Title: Metabolites in Escherichia coli BW25113 cells grown in MOPS rich medium across the growth cycle

Escherichia coli K-12 strain BW25113 was grown in MOPS rich medium, a defined medium that adds amino acids, nucleobases and vitamins to the minimal glucose base. Cells were sampled at four points from the start of lag phase to early stationary phase. Polar metabolites were measured by untargeted GC-TOF mass spectrometry.

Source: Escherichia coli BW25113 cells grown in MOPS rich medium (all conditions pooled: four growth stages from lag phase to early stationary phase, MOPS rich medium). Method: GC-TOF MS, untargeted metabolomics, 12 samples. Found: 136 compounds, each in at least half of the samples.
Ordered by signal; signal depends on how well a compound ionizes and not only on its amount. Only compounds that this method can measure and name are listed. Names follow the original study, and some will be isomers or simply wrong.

Ornithine; Serine; Leucine; Putrescine; Pyroglutamic acid; Valine; Alanine; Citrulline; Phenylalanine; Phosphate; Isoleucine; Glycine; Tyrosine; Uracil; Proline; Threonine; Aspartic acid; Adenine; Methionine; Succinic acid; Lysine; Tryptophan; Urea; Citric acid; Glycerol 3-phosphate; Cytosine; Glucose 1-phosphate; N-Acetylputrescine; Lactic acid.
Glutamic acid; Cysteine; Asparagine; Pyrophosphate; MG 18:1; MG 16:0; 4-Hydroxybenzoic acid; Ala-Ala; Thymine; Pantothenic acid; 2-Hydroxybutyric acid; GABA; Glucose 6-phosphate; Fumaric acid; CMP; Trehalose; Malic acid; Guanine; 2-Aminobutyric acid; 6-Deoxyglucose; Nicotinamide; Glutathione; Glutamine; 2-Ketoisocaproic acid; Phosphoenolpyruvic acid; Caprylic acid; Maltose; 3-Hydroxybutyric acid; 2,5-Dihydroxypyrazine.
Ribose; 2-Pyrrolidinone; Adipic acid; Oleic acid; Picolinic acid; Nicotinic acid; 2-Methylglyceric acid; Tagatose; N-Carbamoylaspartic acid; Pyrogallol; Glycolic acid; Heptadecanoic acid; Levoglucosan; 2-Ketoisovaleric acid; 2-Hydroxyglutaric acid; Glyceric acid; Palmitoleic acid; Myristic acid; Lyxose; Homoserine; Fructose; 1,2,4-Benzenetriol; Phenylpyruvic acid; Inosine; Capric acid; Orotic acid; 5'-Methylthioadenosine; Lyxitol; Fructose 6-phosphate.
N-Acetylaspartic acid; Pyrrole-2-carboxylic acid; O-Acetylserine; Aminomalonic acid; 3,6-Anhydrogalactose; 3-Cyanoalanine; Ribitol; Hexose; Hexose 6-phosphate; Uridine; Adenosine; Glycerol 2-phosphate; Dodecanol; Oxalic acid; Norvaline; 3-Phenyllactic acid; 2-Aminoadipic acid; beta-Alanine; N-Acetylornithine; 5-Aminovaleric acid; Ribose 5-phosphate; Xanthine; MG 14:0; Salicylaldehyde; 4-Hydroxybutyric acid; Montanic acid; Erythritol; Isomaltose; N-Acetylhexosamine.
Isothreonic acid; Gluconic acid; Galactose 6-phosphate; 2-Isopropylmalic acid; Glutaric acid; Citramalic acid; Caffeic acid; Cysteinylglycine; Xylose; MG 18:0; Indole-3-lactic acid; Erythrose; Catechol; Fucose; 4-Hydroxyphenylacetic acid; Ethanolamine phosphate; Tartaric acid; Maltotriitol; Ribulose 5-phosphate; Sophorose.

Free amino acids dominate, led by ornithine, serine and leucine, which fits cells taking up the amino acids supplied in the medium. Some residual medium may also contribute. In GC-MS, arginine is partly converted to ornithine during derivatization, so the ornithine signal may include arginine.